## Arabidopsis thaliana EML3 – Protein EMSY-LIKE 3 [F4K2F0]

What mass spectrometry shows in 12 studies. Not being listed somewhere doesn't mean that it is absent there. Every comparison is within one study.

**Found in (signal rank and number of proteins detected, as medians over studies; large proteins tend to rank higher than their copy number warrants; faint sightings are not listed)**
cultured cells: rank 1800 of 4700 (2 studies, 1700 to 2000)
whole plant: rank 3300 of 10000 (1 study)
seedling: rank 3500 of 6200 (4 studies, 1400 to 3900)
cell suspension culture: rank 3100 of 4800 (1 study)
seed: rank 4400 of 7800 (1 study)

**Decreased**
48 h white light vs 0 h (etiolated) — whole seedlings of Arabidopsis thaliana Col-0 grown 3 days in the dark — 3× (n=3)
72 h white light vs 0 h (etiolated) — whole seedlings of Arabidopsis thaliana Col-0 grown 3 days in the dark — 3.5× (n=3)
96 h white light vs 0 h (etiolated) — whole seedlings of Arabidopsis thaliana Col-0 grown 3 days in the dark — 3.8× (n=3)
carbon starvation vs control with carbon — Arabidopsis thaliana Col-0 plants — 2× (n=4)

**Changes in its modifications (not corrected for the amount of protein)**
S390 phosphorylation (F4K2F0): phosphate vs phosphite — Arabidopsis thaliana suspension cell cultures — 12× lower (n=3)